Os05g0468800, Os05g0468800 protein in Oryza sativa

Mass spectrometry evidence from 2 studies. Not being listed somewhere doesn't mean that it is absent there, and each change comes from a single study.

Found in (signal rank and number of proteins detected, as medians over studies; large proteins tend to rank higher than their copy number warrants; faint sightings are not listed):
- leaf — #3900 of 7500 (1 study)

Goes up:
- leaves of two-week-old hydroponically grown rice plants | 150 mM NaCl (12 h) vs untreated | 2-fold (n=3)

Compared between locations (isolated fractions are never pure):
- Oryza sativa | seed vs leaf | 47-fold higher (n=3)